**Arabidopsis thaliana PUX11 – Plant UBX domain-containing protein 11**

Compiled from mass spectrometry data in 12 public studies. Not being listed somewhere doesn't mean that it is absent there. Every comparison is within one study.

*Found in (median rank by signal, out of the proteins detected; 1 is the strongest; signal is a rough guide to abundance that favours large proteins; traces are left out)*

leaf epidermis [no. 1800 of 3700 (1 study)]
cultured cells [no. 1600 of 2800 (1 study)]
leaf epidermis (Arabidopsis thaliana with Fusarium graminearum) [no. 2500 of 3600 (1 study)]
seedling [no. 3400 of 5400 (6 studies, 1700 to 4400)]
seed [no. 4300 of 7800 (1 study)]
whole plant [no. 5100 of 8400 (2 studies, 4400 to 5800)]

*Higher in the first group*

Arabidopsis thaliana Col-0 plants; nitrogen starvation vs control with nitrogen: 3.9-fold (n=4)
Arabidopsis thaliana plants; nitrogen starvation vs control with nitrogen, in atg5 knockout: 2.3-fold (n=4)
Arabidopsis thaliana plants; nitrogen starvation vs control with nitrogen, in atg7 knockout: 2.4-fold (n=4)
Arabidopsis thaliana plants; nitrogen starvation vs control with nitrogen, in atg8 nine-gene mutant: 2.1-fold (n=4)

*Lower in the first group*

whole seedlings of Arabidopsis thaliana Col-0 grown 3 days in the dark; 48 h white light vs 0 h (etiolated): 2-fold (n=3)
whole seedlings of Arabidopsis thaliana Col-0 grown 3 days in the dark; 72 h white light vs 0 h (etiolated): 2.4-fold (n=3)
whole seedlings of Arabidopsis thaliana Col-0 grown 3 days in the dark; 96 h white light vs 0 h (etiolated): 2.7-fold (n=3)
Arabidopsis thaliana Col-0 plants; carbon starvation vs control with carbon: 1.5-fold (n=4)

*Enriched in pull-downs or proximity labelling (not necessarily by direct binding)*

streptavidin pull-downs from roots of Arabidopsis thaliana seedlings fed biotin; CASP1-TurboID vs cytosolic TurboID: quantified only in CASP1-TurboID (n=3)
streptavidin pull-downs from roots of Arabidopsis thaliana seedlings fed biotin; CASP1-TurboID vs plasma membrane TurboID (SYP122): quantified only in CASP1-TurboID (n=3)